Ixodes ricinus V5I2X9 – Putative cathepsin b

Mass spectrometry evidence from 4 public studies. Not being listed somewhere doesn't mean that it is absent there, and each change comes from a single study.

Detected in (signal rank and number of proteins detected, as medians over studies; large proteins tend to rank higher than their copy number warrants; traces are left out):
midgut | rank 140 of 810 (4 studies, 59 to 270)

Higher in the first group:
midgut of Ixodes ricinus nymphs | fully fed vs unfed | 2.6x (n=3)
midgut of adult female Ixodes ricinus ticks | 3 days of feeding vs unfed | 2.5x (n=3)
midgut of adult female Ixodes ricinus ticks | 5 days of feeding vs unfed | 2.9x (n=3)
midgut of adult female Ixodes ricinus ticks | 4 days after detachment vs unfed | 1.6x (n=3)
midgut of adult female Ixodes ricinus ticks | 11 days after detachment vs unfed | 2x (n=3)